Chlorocebus sabaeus DNPEP (Aspartyl aminopeptidase) [A0A0D9R6T9]

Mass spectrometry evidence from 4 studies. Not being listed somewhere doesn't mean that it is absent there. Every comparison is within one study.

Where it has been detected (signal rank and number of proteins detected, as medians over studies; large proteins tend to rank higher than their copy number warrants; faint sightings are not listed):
- Vero E6 cells (Chlorocebus sabaeus with Severe acute respiratory syndrome coronavirus 2); rank 1100 of 4400 (3 studies, 1000 to 3000)
- COS-7 cells; rank 1600 of 7900 (1 study)
- Vero E6 cells; rank 2200 of 5100 (2 studies, 1300 to 3000)